== Plasmodium falciparum Cytochrome b-c1 complex subunit 9, putative (PF3D7_0622600) [C0H4H6] ==

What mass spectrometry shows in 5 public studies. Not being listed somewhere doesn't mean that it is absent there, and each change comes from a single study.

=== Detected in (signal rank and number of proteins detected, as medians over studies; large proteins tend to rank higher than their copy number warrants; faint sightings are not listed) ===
• cultured cells (Plasmodium falciparum with Homo sapiens)  #810 of 2500 (1 study)
• cultured cells  #1100 of 3800 (2 studies, 680 to 1400)
• gametocytes  #2600 of 4300 (1 study)
• asexual blood stage (Plasmodium falciparum with Homo sapiens)  #3600 of 5900 (1 study)

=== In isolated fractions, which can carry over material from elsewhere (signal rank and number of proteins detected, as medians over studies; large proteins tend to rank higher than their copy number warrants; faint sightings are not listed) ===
• gametocytes, 35-45% sucrose fraction  #51 of 1700 (1 study)
• gametocytes, 45-60% sucrose fraction  #74 of 1700 (1 study)
• gametocytes, 25-35% sucrose fraction  #310 of 1600 (1 study)

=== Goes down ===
• GD1 knockout vs wild type, day 5 — Plasmodium falciparum gametocytes in cultured human red blood cells — 1.7x (n=5)